== Bordetella pertussis N-ethylmaleimide reductase (nemA) [Q7VX67] ==

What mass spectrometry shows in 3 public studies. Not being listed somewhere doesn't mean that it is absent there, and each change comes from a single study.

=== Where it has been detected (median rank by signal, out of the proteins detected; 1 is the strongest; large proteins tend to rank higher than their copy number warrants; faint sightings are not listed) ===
* cultured cells [#940 of 1900 (2 studies, 860 to 1000)]

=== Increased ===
* Bordetella pertussis Tohama I cultured in Steiner-Scholte medium; hfq deletion vs wild type, both in iron-depleted medium: 1.9× (n=4)
* Bordetella pertussis Tohama I cultured in Steiner-Scholte medium; iron-depleted vs iron-replete medium, wild type: quantified only in WT iron-depleted (n=4)
* Bordetella pertussis Tohama I cultured in Steiner-Scholte medium; iron-depleted vs iron-replete medium, hfq mutant: quantified only in hfq mutant iron-depleted (n=4)